## egl-30, Guanine nucleotide-binding protein subunit alpha, Caenorhabditis elegans

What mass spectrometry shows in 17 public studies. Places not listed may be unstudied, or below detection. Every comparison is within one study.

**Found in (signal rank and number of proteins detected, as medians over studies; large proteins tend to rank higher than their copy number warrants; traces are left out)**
* adult worm: no. 230 of 2100 (1 study)
* whole animal: no. 900 of 5000 (3 studies, 330 to 1100)
* dauer larva: no. 860 of 3100 (1 study)
* young adult: no. 1200 of 5200 (2 studies, 800 to 1600)
* larva: no. 1000 of 3300 (1 study)
* whole body: no. 1700 of 5100 (3 studies, 1500 to 2000)
* whole organism: no. 1600 of 4100 (6 studies, 860 to 2600)

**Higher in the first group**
* single whole adult Caenorhabditis elegans worms; adult day 10 vs adult day 1: 1.8× (n=10)
* single whole adult Caenorhabditis elegans worms; adult day 10 vs adult day 5: 1.6× (n=10)
* insoluble fraction of lysate from non-synchronized hsp-17 deletion Caenorhabditis elegans heated at 37 °C; added Sip1 vs no added chaperone: 2.3× (n=4)

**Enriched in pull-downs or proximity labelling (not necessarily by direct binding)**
* immunoprecipitates from wild-type Caenorhabditis elegans at day 5 of adulthood; anti-Lys48-linked polyubiquitin IP vs anti-FLAG control IP: quantified only in K48 polyUb IP (n=3)
* streptavidin pull-downs from Caenorhabditis elegans worms; UFD-3 TurboID pull-down vs no TurboID control: 3.6× (n=3)